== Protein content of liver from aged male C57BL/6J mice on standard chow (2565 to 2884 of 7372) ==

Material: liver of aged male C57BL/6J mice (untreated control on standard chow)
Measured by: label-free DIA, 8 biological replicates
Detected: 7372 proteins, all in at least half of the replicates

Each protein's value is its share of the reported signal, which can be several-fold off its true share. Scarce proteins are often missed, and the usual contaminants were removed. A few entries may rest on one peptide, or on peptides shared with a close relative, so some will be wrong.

Rank,Gene name,Protein name,Amount (ppm),Detected in
2565,Tpd52,Tumor protein D52,22,8/8
2566,Ubqln2,Ubiquilin-2,22,8/8
2567,Drg2,Developmentally-regulated GTP-binding protein 2,22,8/8
2568,Cda,Cytidine deaminase,22,8/8
2569,Mob1b/Mob1a,MOB kinase activator 1B,22,8/8
2570,Usp38,Ubiquitin carboxyl-terminal hydrolase 38,22,8/8
2571,Scyl2,SCY1-like protein 2,22,8/8
2572,Tpk1,Thiamine pyrophosphokinase 1,22,8/8
2573,Fam234a,Protein FAM234A,22,8/8
2574,Nagk,N-acetyl-D-glucosamine kinase,22,8/8
2575,Rela,Transcription factor p65,22,8/8
2576,Gadd45gip1,Large ribosomal subunit protein mL64,22,8/8
2577,Nmral1,NmrA-like family domain-containing protein 1,22,8/8
2578,Yif1a,Protein YIF1A,22,8/8
2579,Supt16h,FACT complex subunit SPT16,22,8/8
2580,Smap,Small acidic protein,22,8/8
2581,Ccar1,Cell division cycle and apoptosis regulator protein 1,22,8/8
2582,P01643,Ig kappa chain V-V region MOPC 173,22,6/8
2583,Mvd,Diphosphomevalonate decarboxylase,22,8/8
2584,Nudcd3,NudC domain-containing protein 3,22,8/8
2585,Dcakd,Dephospho-CoA kinase domain-containing protein,22,8/8
2586,Cd81,CD81 antigen,22,8/8
2587,Rigi,Antiviral innate immune response receptor RIG-I,22,8/8
2588,Tapbpl,Tapasin-related protein,22,8/8
2589,Hgs,Hepatocyte growth factor-regulated tyrosine kinase substrate,22,8/8
2590,Srsf10,Serine/arginine-rich splicing factor 10,22,8/8
2591,Hpn,Serine protease hepsin,22,8/8
2592,Cdc42bpb,Serine/threonine-protein kinase MRCK beta,22,8/8
2593,Acot2,"Acyl-coenzyme A thioesterase 2, mitochondrial",22,8/8
2594,Pcmt1,Protein-L-isoaspartate(D-aspartate) O-methyltransferase,22,8/8
2595,Abracl,Costars family protein ABRACL,22,8/8
2596,Hspa13,Heat shock 70 kDa protein 13,22,8/8
2597,G6pdx,Glucose-6-phosphate 1-dehydrogenase X,22,8/8
2598,Mbnl2/Mbnl1,Muscleblind-like protein 2,22,8/8
2599,Nubp1,Cytosolic Fe-S cluster assembly factor NUBP1,22,8/8
2600,Rtn4ip1,"NAD(P)H oxidoreductase RTN4IP1, mitochondrial",22,8/8
2601,Eps15l1,Epidermal growth factor receptor substrate 15-like 1,22,8/8
2602,Bnip1,Vesicle transport protein SEC20,22,8/8
2603,Hck/Fgr/Lyn/…,Tyrosine-protein kinase HCK,22,8/8
2604,Mrps28,Small ribosomal subunit protein bS1m,22,8/8
2605,Cideb,Lipid transferase CIDEB,22,8/8
2606,Tat,Tyrosine aminotransferase,22,8/8
2607,Kpna3,Importin subunit alpha-4,22,8/8
2608,P01843,Ig lambda-1 chain C region,22,8/8
2609,Nsd1,"Histone-lysine N-methyltransferase, H3 lysine-36 specific",22,7/8
2610,Dnajb4,DnaJ homolog subfamily B member 4,22,8/8
2611,Pcnp,PEST proteolytic signal-containing nuclear protein,22,8/8
2612,Ubtf,Nucleolar transcription factor 1,22,8/8
2613,Os9,Protein OS-9,22,8/8
2614,Mterf2,"Transcription termination factor 2, mitochondrial",22,8/8
2615,Mipep,Mitochondrial intermediate peptidase,22,8/8
2616,Cacybp,Calcyclin-binding protein,22,8/8
2617,Prg2,Bone marrow proteoglycan,22,8/8
2618,Msrb1,Methionine-R-sulfoxide reductase B1,22,8/8
2619,Rbks,Ribokinase,22,8/8
2620,Mthfd2,"Bifunctional methylenetetrahydrofolate dehydrogenase/cyclohydrolase, mitochondrial",22,5/8
2621,Ube2g2,Ubiquitin-conjugating enzyme E2 G2,22,8/8
2622,Atp6v1h,V-type proton ATPase subunit H,22,8/8
2623,Irf2bpl,Probable E3 ubiquitin-protein ligase IRF2BPL,22,8/8
2624,Ergic1,Endoplasmic reticulum-Golgi intermediate compartment protein 1,22,8/8
2625,Farp1,"FERM, ARHGEF and pleckstrin domain-containing protein 1",22,8/8
2626,Map3k1,Mitogen-activated protein kinase kinase kinase 1,21,6/8
2627,C4bpa,C4b-binding protein,21,8/8
2628,Ppp2r5a,Serine/threonine-protein phosphatase 2A 56 kDa regulatory subunit alpha isoform,21,8/8
2629,Ado,2-aminoethanethiol dioxygenase,21,8/8
2630,Nudt14,Uridine diphosphate glucose pyrophosphatase NUDT14,21,8/8
2631,Xrcc5,X-ray repair cross-complementing protein 5,21,8/8
2632,Mpp1,55 kDa erythrocyte membrane protein,21,8/8
2633,Slc2a9,"Solute carrier family 2, facilitated glucose transporter member 9",21,8/8
2634,Apoc4,Apolipoprotein C-IV,21,8/8
2635,Usp47,Ubiquitin carboxyl-terminal hydrolase 47,21,8/8
2636,Ap4e1,AP-4 complex subunit epsilon-1,21,8/8
2637,Ldlr,Low-density lipoprotein receptor,21,8/8
2638,Prrc2a,Protein PRRC2A,21,8/8
2639,Xrcc6,X-ray repair cross-complementing protein 6,21,8/8
2640,Pip4k2b,Phosphatidylinositol 5-phosphate 4-kinase type-2 beta,21,8/8
2641,Cyrib,CYFIP-related Rac1 interactor B,21,8/8
2642,Mrps24,Small ribosomal subunit protein uS3m,21,8/8
2643,Ogfr,Opioid growth factor receptor,21,8/8
2644,Snx1,Sorting nexin-1,21,8/8
2645,Arhgap1,Rho GTPase-activating protein 1,21,8/8
2646,Cyfip1,Cytoplasmic FMR1-interacting protein 1,21,8/8
2647,Ltf,Lactotransferrin,21,8/8
2648,Slc25a17,Peroxisomal membrane protein PMP34,21,8/8
2649,Bag6,Large proline-rich protein BAG6,21,8/8
2650,Gfm2,"Ribosome-releasing factor 2, mitochondrial",21,8/8
2651,Hmgn2,Non-histone chromosomal protein HMG-17,21,8/8
2652,Txndc15,Thioredoxin domain-containing protein 15,21,8/8
2653,Ogt,UDP-N-acetylglucosamine--peptide N-acetylglucosaminyltransferase 110 kDa subunit,21,8/8
2654,Psmb9,Proteasome subunit beta type-9,21,8/8
2655,Prmt1,Protein arginine N-methyltransferase 1,21,8/8
2656,Dusp23,Dual specificity protein phosphatase 23,21,8/8
2657,Yme1l1,ATP-dependent zinc metalloprotease YME1L1,21,8/8
2658,Timm9,Mitochondrial import inner membrane translocase subunit Tim9,21,8/8
2659,Syap1,Synapse-associated protein 1,21,8/8
2660,Ndrg1,Protein NDRG1,21,8/8
2661,Napg,Gamma-soluble NSF attachment protein,21,8/8
2662,Mrps15,Small ribosomal subunit protein uS15m,21,8/8
2663,Kif5b,Kinesin-1 heavy chain,21,8/8
2664,Mrps6,Small ribosomal subunit protein bS6m,21,8/8
2665,Rufy1/Rufy2/Rufy3,RUN and FYVE domain-containing protein 1,21,8/8
2666,Mrpl15,Large ribosomal subunit protein uL15m,21,8/8
2667,Aga,N(4)-(beta-N-acetylglucosaminyl)-L-asparaginase,21,8/8
2668,Supv3l1,"ATP-dependent RNA helicase SUPV3L1, mitochondrial",21,8/8
2669,Alg2,"Alpha-1,3/1,6-mannosyltransferase ALG2",21,8/8
2670,Svs3a,Seminal vesicle secretory protein 3A,21,6/8
2671,Dag1,Dystroglycan 1,21,8/8
2672,Atp6v0a1,V-type proton ATPase 116 kDa subunit a 1,21,8/8
2673,Fip1l1,Pre-mRNA 3'-end-processing factor FIP1,21,8/8
2674,Ubxn4,UBX domain-containing protein 4,21,8/8
2675,Cbx1,Chromobox protein homolog 1,21,8/8
2676,Lamtor5,Ragulator complex protein LAMTOR5,21,7/8
2677,Eng,Endoglin,21,8/8
2678,Comtd1,Catechol O-methyltransferase domain-containing protein 1,21,8/8
2679,Son,Protein SON,21,8/8
2680,Erlin1,Erlin-1,21,8/8
2681,Mrps33,Small ribosomal subunit protein mS33,21,8/8
2682,Aurkaip1,Small ribosomal subunit protein mS38,21,8/8
2683,Ecsit,"Evolutionarily conserved signaling intermediate in Toll pathway, mitochondrial",21,8/8
2684,Hmox2,Heme oxygenase 2,21,8/8
2685,Qki,KH domain-containing RNA-binding protein QKI,21,8/8
2686,Mlxipl,Carbohydrate-responsive element-binding protein,21,8/8
2687,Cmpk2,"UMP-CMP kinase 2, mitochondrial",21,8/8
2688,Get4,Golgi to ER traffic protein 4 homolog,21,8/8
2689,Mrps18a,Large ribosomal subunit protein mL66,21,8/8
2690,Cpn2,Carboxypeptidase N subunit 2,21,8/8
2691,Septin1,Septin-1,21,7/8
2692,Ccdc25,Coiled-coil domain-containing protein 25,21,8/8
2693,Slc25a25,Mitochondrial adenyl nucleotide antiporter SLC25A25,21,8/8
2694,Tgoln1,Trans-Golgi network integral membrane protein 1,21,8/8
2695,Ergic3,Endoplasmic reticulum-Golgi intermediate compartment protein 3,21,8/8
2696,Fbxo22,F-box only protein 22,21,8/8
2697,Map7,Ensconsin,21,8/8
2698,Fkbp5,Peptidyl-prolyl cis-trans isomerase FKBP5,21,8/8
2699,Mrps25,Small ribosomal subunit protein mS25,21,8/8
2700,Pex11b,Peroxisomal membrane protein 11B,21,8/8
2701,Parp1,Poly [ADP-ribose] polymerase 1,21,8/8
2702,Sco2,"Protein SCO2 homolog, mitochondrial",21,8/8
2703,Snrnp200,U5 small nuclear ribonucleoprotein 200 kDa helicase,21,8/8
2704,Prkab1,5'-AMP-activated protein kinase subunit beta-1,21,8/8
2705,Atxn10,Ataxin-10,21,8/8
2706,Ccar2,Cell cycle and apoptosis regulator protein 2,21,8/8
2707,Tsg101,Tumor susceptibility gene 101 protein,21,8/8
2708,Tars2,"Threonine--tRNA ligase, mitochondrial",20,8/8
2709,Slc25a23,Mitochondrial adenyl nucleotide antiporter SLC25A23,20,8/8
2710,Ttll12,Tubulin--tyrosine ligase-like protein 12,20,8/8
2711,Ccdc22,Coiled-coil domain-containing protein 22,20,8/8
2712,Hmbs,Porphobilinogen deaminase,20,8/8
2713,Dmd,Dystrophin,20,8/8
2714,Nfic/Nfix/Nfib/…,Nuclear factor 1 C-type,20,8/8
2715,Hnf4a,Hepatocyte nuclear factor 4-alpha,20,8/8
2716,Tbc1d15,TBC1 domain family member 15,20,8/8
2717,Fbxo6,F-box only protein 6,20,8/8
2718,Stxbp3,Syntaxin-binding protein 3,20,8/8
2719,Dync1li2,Cytoplasmic dynein 1 light intermediate chain 2,20,8/8
2720,Orm2/Orm1,Alpha-1-acid glycoprotein 2,20,6/8
2721,Rab3d/Rap1a/Rap1b,Ras-related protein Rab-3D,20,8/8
2722,Ube4a,Ubiquitin conjugation factor E4 A,20,8/8
2723,Oasl1,2'-5'-oligoadenylate synthase-like protein 1,20,8/8
2724,Mrps9,Small ribosomal subunit protein uS9m,20,8/8
2725,Mrpl4,Large ribosomal subunit protein uL4m,20,8/8
2726,Cyfip2/Cyfip1,Cytoplasmic FMR1-interacting protein 2,20,8/8
2727,Bnipl,Bcl-2/adenovirus E1B 19 kDa-interacting protein 2-like protein,20,7/8
2728,Rab35,Ras-related protein Rab-35,20,8/8
2729,Emc8,ER membrane protein complex subunit 8,20,8/8
2730,Hexa,Beta-hexosaminidase subunit alpha,20,8/8
2731,Atp6v1f,V-type proton ATPase subunit F,20,8/8
2732,Kgd4,Alpha-ketoglutarate dehydrogenase component 4,20,7/8
2733,Uba3,NEDD8-activating enzyme E1 catalytic subunit,20,8/8
2734,Dennd4b,DENN domain-containing protein 4B,20,7/8
2735,Chmp3,Charged multivesicular body protein 3,20,8/8
2736,Fcgrt,IgG receptor FcRn large subunit p51,20,8/8
2737,Tial1,Nucleolysin TIAR,20,8/8
2738,Flii,Protein flightless-1 homolog,20,8/8
2739,Sqle,Squalene monooxygenase,20,8/8
2740,Agt,Angiotensinogen,20,8/8
2741,Herc4,Probable E3 ubiquitin-protein ligase HERC4,20,8/8
2742,Micos10,MICOS complex subunit Mic10,20,8/8
2743,Yars2,"Tyrosine--tRNA ligase, mitochondrial",20,8/8
2744,Thbs1,Thrombospondin-1,20,8/8
2745,Abca8b,ABC-type organic anion transporter ABCA8B,20,8/8
2746,Eef1e1,Eukaryotic translation elongation factor 1 epsilon-1,20,8/8
2747,Brox,BRO1 domain-containing protein BROX,20,8/8
2748,Mta2,Metastasis-associated protein MTA2,20,8/8
2749,Wipi2,WD repeat domain phosphoinositide-interacting protein 2,20,8/8
2750,Epb41l5,Band 4.1-like protein 5,20,8/8
2751,Nubp2,Cytosolic Fe-S cluster assembly factor NUBP2,20,8/8
2752,Ddx46,Probable ATP-dependent RNA helicase DDX46,20,8/8
2753,Guk1,Guanylate kinase,20,8/8
2754,Ggct,Gamma-glutamylcyclotransferase,20,8/8
2755,Ube3a,Ubiquitin-protein ligase E3A,20,8/8
2756,Hmgb3,High mobility group protein B3,20,8/8
2757,Hgsnat,Heparan-alpha-glucosaminide N-acetyltransferase,20,8/8
2758,Hspa14,Heat shock 70 kDa protein 14,20,8/8
2759,Spag9,C-Jun-amino-terminal kinase-interacting protein 4,20,8/8
2760,Fam114a2,Protein FAM114A2,20,8/8
2761,Abhd3,Phospholipase ABHD3,20,8/8
2762,Stx4,Syntaxin-4,20,8/8
2763,Mrpl21,Large ribosomal subunit protein bL21m,20,8/8
2764,Vkorc1l1,Vitamin K epoxide reductase complex subunit 1-like protein 1,20,8/8
2765,Srrm1,Serine/arginine repetitive matrix protein 1,20,8/8
2766,Cab39,Calcium-binding protein 39,20,8/8
2767,Kif1c/Kif1b,Kinesin-like protein KIF1C,20,8/8
2768,F10,Coagulation factor X,20,8/8
2769,Ebag9,Receptor-binding cancer antigen expressed on SiSo cells,20,8/8
2770,Bccip,BRCA2 and CDKN1A-interacting protein,20,8/8
2771,Prmt5,Protein arginine N-methyltransferase 5,20,8/8
2772,Rras2,Ras-related protein R-Ras2,20,8/8
2773,Cyp39a1,24-hydroxycholesterol 7-alpha-hydroxylase,20,8/8
2774,Ptprf/Ptprd,Receptor-type tyrosine-protein phosphatase F,19,8/8
2775,Siae,Sialate O-acetylesterase,19,8/8
2776,Smap1,Stromal membrane-associated protein 1,19,8/8
2777,Lsm6,U6 snRNA-associated Sm-like protein LSm6,19,8/8
2778,Nfia,Nuclear factor 1 A-type,19,8/8
2779,Esrp2,Epithelial splicing regulatory protein 2,19,8/8
2780,Ormdl3/Ormdl2,ORM1-like protein 3,19,7/8
2781,Mapre3,Microtubule-associated protein RP/EB family member 3,19,8/8
2782,Vmp1,Vacuole membrane protein 1,19,8/8
2783,Cox20,"Cytochrome c oxidase assembly protein COX20, mitochondrial",19,8/8
2784,Xrn2,5'-3' exoribonuclease 2,19,8/8
2785,Parp12,Protein mono-ADP-ribosyltransferase PARP12,19,8/8
2786,Mrpl2,Large ribosomal subunit protein uL2m,19,8/8
2787,Isyna1,Inositol-3-phosphate synthase 1,19,8/8
2788,Nat8f7/Nat8f3,N-acetyltransferase family 8 member 7,19,8/8
2789,Zfyve1,Zinc finger FYVE domain-containing protein 1,19,8/8
2790,Csnk1a1,Casein kinase I isoform alpha,19,8/8
2791,Grb7,Growth factor receptor-bound protein 7,19,8/8
2792,Sipa1l1,Signal-induced proliferation-associated 1-like protein 1,19,8/8
2793,Kif13a,Kinesin-like protein KIF13A,19,8/8
2794,Stat5b,Signal transducer and activator of transcription 5B,19,8/8
2795,Mrps26,Small ribosomal subunit protein mS26,19,8/8
2796,Pdcd10,Programmed cell death protein 10,19,8/8
2797,Npc1,NPC intracellular cholesterol transporter 1,19,8/8
2798,Nat1/Nat2,Arylamine N-acetyltransferase 1,19,6/8
2799,Ythdf1/Ythdf3/Ythdf2,YTH domain-containing family protein 1,19,8/8
2800,Chtop,Chromatin target of PRMT1 protein,19,8/8
2801,Nectin2,Nectin-2,19,8/8
2802,Rnase6,Ribonuclease K6,19,8/8
2803,Sh3gl1,Endophilin-A2,19,8/8
2804,Skic8,Superkiller complex protein 8,19,8/8
2805,Pnkd,Probable thioesterase PNKD,19,8/8
2806,Mapk14,Mitogen-activated protein kinase 14,19,8/8
2807,Syvn1,E3 ubiquitin-protein ligase synoviolin,19,8/8
2808,Fxr1,RNA-binding protein FXR1,19,8/8
2809,Tmem126b,"Complex I assembly factor TMEM126B, mitochondrial",19,8/8
2810,Thop1,Thimet oligopeptidase,19,8/8
2811,Nt5c2,Cytosolic purine 5'-nucleotidase,19,8/8
2812,Myl1/Myl3,"Myosin light chain 1/3, skeletal muscle isoform",19,6/8
2813,Rbm25,RNA-binding protein 25,19,8/8
2814,Vta1,Vacuolar protein sorting-associated protein VTA1 homolog,19,8/8
2815,Gga1,ADP-ribosylation factor-binding protein GGA1,19,8/8
2816,Jpt2,Jupiter microtubule associated homolog 2,19,8/8
2817,Ncoa3,Nuclear receptor coactivator 3,19,8/8
2818,Mrpl19,Large ribosomal subunit protein bL19m,19,8/8
2819,Ciao1,Probable cytosolic iron-sulfur protein assembly protein CIAO1,19,8/8
2820,Gapvd1,GTPase-activating protein and VPS9 domain-containing protein 1,19,8/8
2821,Rangap1,Ran GTPase-activating protein 1,19,8/8
2822,Emd,Emerin,19,8/8
2823,Sae1,SUMO-activating enzyme subunit 1,19,8/8
2824,Shoc2,Leucine-rich repeat protein SHOC-2,19,8/8
2825,Arfgap1,ADP-ribosylation factor GTPase-activating protein 1,19,8/8
2826,Tppp,Tubulin polymerization-promoting protein,19,8/8
2827,Vamp4,Vesicle-associated membrane protein 4,19,8/8
2828,Tut7,Terminal uridylyltransferase 7,19,8/8
2829,Ptdss1,Phosphatidylserine synthase 1,19,8/8
2830,S100a1,Protein S100-A1,19,8/8
2831,Sirt3,NAD-dependent protein deacetylase sirtuin-3,19,8/8
2832,Pithd1,PITH domain-containing protein 1,19,8/8
2833,Steap3,Metalloreductase STEAP3,19,8/8
2834,Acsl3/Acsl4,Fatty acid CoA ligase Acsl3,19,8/8
2835,Glyr1,Cytokine-like nuclear factor N-PAC,19,8/8
2836,Myh14,Myosin-14,19,8/8
2837,Rheb,GTP-binding protein Rheb,19,8/8
2838,Msrb2,"Methionine-R-sulfoxide reductase B2, mitochondrial",19,8/8
2839,Cog1,Conserved oligomeric Golgi complex subunit 1,19,8/8
2840,Gprin3,G protein-regulated inducer of neurite outgrowth 3,19,8/8
2841,Baiap2,BAR/IMD domain-containing adapter protein 2,19,8/8
2842,Tspan9,Tetraspanin-9,19,8/8
2843,Cyp20a1,Cytochrome P450 20A1,19,8/8
2844,Abcc3,ATP-binding cassette sub-family C member 3,19,8/8
2845,Arih1,E3 ubiquitin-protein ligase ARIH1,19,8/8
2846,Shtn1,Shootin-1,19,8/8
2847,Fdx2,"Ferredoxin-2, mitochondrial",19,8/8
2848,Rabggtb,Geranylgeranyl transferase type-2 subunit beta,19,8/8
2849,Cul5,Cullin-5,19,8/8
2850,Snf8,Vacuolar-sorting protein SNF8,19,8/8
2851,Mfn1,Mitofusin-1,18,8/8
2852,Dnajb12,DnaJ homolog subfamily B member 12,18,8/8
2853,Bzw2,eIF5-mimic protein 1,18,8/8
2854,Dnajb2,DnaJ homolog subfamily B member 2,18,8/8
2855,Myl9,Myosin regulatory light polypeptide 9,18,8/8
2856,Prkag1/Prkag3,5'-AMP-activated protein kinase subunit gamma-1,18,8/8
2857,Itsn1,Intersectin-1,18,8/8
2858,Grn,Progranulin,18,8/8
2859,Slc3a2,Amino acid transporter heavy chain SLC3A2,18,8/8
2860,Mrpl46,Large ribosomal subunit protein mL46,18,8/8
2861,Mrpl34,Large ribosomal subunit protein bL34m,18,8/8
2862,Znf326,DBIRD complex subunit ZNF326,18,8/8
2863,Ap3d1,AP-3 complex subunit delta-1,18,8/8
2864,Bpgm,Bisphosphoglycerate mutase,18,8/8
2865,Paip1,Polyadenylate-binding protein-interacting protein 1,18,8/8
2866,Esyt1,Extended synaptotagmin-1,18,8/8
2867,Sf3b4,Splicing factor 3B subunit 4,18,8/8
2868,Col4a2,Collagen alpha-2(IV) chain,18,8/8
2869,Pex7,Peroxisomal targeting signal 2 receptor,18,8/8
2870,Ormdl2,ORM1-like protein 2,18,8/8
2871,Mrps35,Small ribosomal subunit protein mS35,18,8/8
2872,mt-Co3,Cytochrome c oxidase subunit 3,18,8/8
2873,Gata4,Transcription factor GATA-4,18,8/8
2874,Apoa5,Apolipoprotein A-V,18,8/8
2875,Ssrp1,FACT complex subunit SSRP1,18,8/8
2876,Snrpc,U1 small nuclear ribonucleoprotein C,18,8/8
2877,Ngly1,Peptide-N(4)-(N-acetyl-beta-glucosaminyl)asparagine amidase,18,8/8
2878,Abcf2,ATP-binding cassette sub-family F member 2,18,8/8
2879,Rhbdf1,Inactive rhomboid protein 1,18,8/8
2880,Mrps17,Small ribosomal subunit protein uS17m,18,8/8
2881,Sat2,Thialysine N-epsilon-acetyltransferase,18,8/8
2882,Timm22,Mitochondrial import inner membrane translocase subunit Tim22,18,8/8
2883,Stk3/Stk4,Serine/threonine-protein kinase 3,18,8/8
2884,Mtatp6,ATP synthase F(0) complex subunit a,18,7/8